## SFTPB Pulmonary surfactant-associated protein B, Macaca mulatta

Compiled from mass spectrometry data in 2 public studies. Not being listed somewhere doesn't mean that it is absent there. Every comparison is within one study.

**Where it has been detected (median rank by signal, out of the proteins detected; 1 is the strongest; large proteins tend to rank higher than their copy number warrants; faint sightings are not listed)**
  kidney; #190 of 5900 (1 study)
  thyroid gland; #1900 of 5000 (1 study)
  pancreas; #2500 of 5300 (1 study)

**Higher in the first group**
  gestation day 110 vs day 85 — albumin-depleted amniotic fluid from pregnant rhesus macaques — 1.7× (n=7)
  gestation day 135 vs day 85 — albumin-depleted amniotic fluid from pregnant rhesus macaques — 1.7× (n=7)